E7ENQ6, NADH dehydrogenase [ubiquinone] 1 alpha subcomplex subunit 13, Homo sapiens

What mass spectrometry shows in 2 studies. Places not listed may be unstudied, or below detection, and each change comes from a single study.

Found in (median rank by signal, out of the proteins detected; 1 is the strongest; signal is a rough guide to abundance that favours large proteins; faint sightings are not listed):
* white matter | #1200 of 6900 (1 study)
* K029A cells | #3900 of 6600 (1 study)

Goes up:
* chronic BRAF-inhibitor resistant vs parental, both DMSO-treated [human K029A melanoma cells]: 1.6x (n=3)